Gallus gallus SERPINE2 SERPIN domain-containing protein

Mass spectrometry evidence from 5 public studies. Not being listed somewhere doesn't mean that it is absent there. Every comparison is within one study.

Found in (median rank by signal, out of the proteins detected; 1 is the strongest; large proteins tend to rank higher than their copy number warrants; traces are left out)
  egg vitelline membrane  rank 44 of 120 (1 study)
  bursa of Fabricius (Gallus gallus with Reticuloendotheliosis virus)  rank 1500 of 5600 (1 study)
  brain  rank 2400 of 6300 (1 study)
  chondrogenic micromass culture  rank 3100 of 5900 (1 study)

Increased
  day 15 vs day 1 of chondrogenic culture, in chondrogenic micromass cultures from chicken embryonic limb bud chondroprogenitor cells: 5.5-fold (n=3)
  day 6 vs day 1 of chondrogenic culture, in chondrogenic micromass cultures from chicken embryonic limb bud chondroprogenitor cells: 5-fold (n=3)

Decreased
  28 days storage at 20°C vs freshly laid, in vitelline membrane of eggs from laying hens: 5.6-fold (n=4)
  28 days storage at 20°C vs 28 days at 4°C, in vitelline membrane of eggs from laying hens: 3.8-fold (n=6)

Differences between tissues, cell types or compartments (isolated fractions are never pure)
  migrasomes (collagen) vs cell body, in Gallus gallus embryo cells: 1.5-fold higher (n=3)